Leu-Leu-Arg

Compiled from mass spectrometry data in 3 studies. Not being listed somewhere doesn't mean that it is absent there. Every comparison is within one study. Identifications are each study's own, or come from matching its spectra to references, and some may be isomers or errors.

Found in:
  jejunum lumen (Homo sapiens) — 1 study
  cecal contents (Mus musculus) — 1 study
  large intestine contents (Mus musculus) — 1 study
  large intestine contents (Mus musculus with Eggerthella lenta) — 1 study
  small intestine contents (Mus musculus) — 1 study
  small intestine contents (Mus musculus with Eggerthella lenta) — 1 study
  small intestine lumen (microbial community with Homo sapiens) — 1 study
  stool (microbial community with Homo sapiens) — 1 study

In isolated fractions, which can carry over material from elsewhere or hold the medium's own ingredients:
  cultured cells, culture medium (Eggerthella lenta) — 1 study